**Hexadecylglycerol**

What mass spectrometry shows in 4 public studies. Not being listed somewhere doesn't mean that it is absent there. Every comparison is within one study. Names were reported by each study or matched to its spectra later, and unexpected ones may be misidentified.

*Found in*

feces (Homo sapiens) [1 study]
kidney (Mus musculus) [1 study]
liver (Mus musculus) [1 study]
lung (Mus musculus) [1 study]
heart (Mus musculus) [1 study]
esophageal epithelium (Rattus norvegicus) [1 study]